# E3 ubiquitin-protein ligase MARCHF11 (Marchf11), Mus musculus

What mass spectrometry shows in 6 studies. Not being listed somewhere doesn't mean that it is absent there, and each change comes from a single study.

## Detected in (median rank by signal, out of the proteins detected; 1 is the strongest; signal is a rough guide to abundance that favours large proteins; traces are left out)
* testis | rank 3100 of 8400 (1 study)
* round spermatids | rank 2800 of 6100 (2 studies, 2600 to 2900)

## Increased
* round spermatids vs late diplotene spermatocytes, in sorted male germ cells from mouse testis: 6-fold (n=3)

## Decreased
* Mov10l1 conditional knockout vs littermate control, in testes of adult mice: 2.5-fold (n=5)

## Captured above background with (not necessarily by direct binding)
* APEX2-CDK3 proximity labeling vs control AAV, in biotin-phenol proximity-labeled streptavidin pull-downs from AAV-infected primary mouse cortical neurons: 7.2-fold (n=3)
* TMEM192-3xHA anti-HA LysoIP vs untagged background, cells without human APOE, in anti-HA lysosome immunoprecipitates from mouse Neuro-2a neuroblastoma cells: 6.5-fold (n=3)
* TMEM192-3xHA anti-HA LysoIP vs untagged background, cells expressing human APOE3, in anti-HA lysosome immunoprecipitates from mouse Neuro-2a neuroblastoma cells: 17-fold (n=3)
* TMEM192-3xHA anti-HA LysoIP vs untagged background, cells expressing human APOE4, in anti-HA lysosome immunoprecipitates from mouse Neuro-2a neuroblastoma cells: 11-fold (n=3)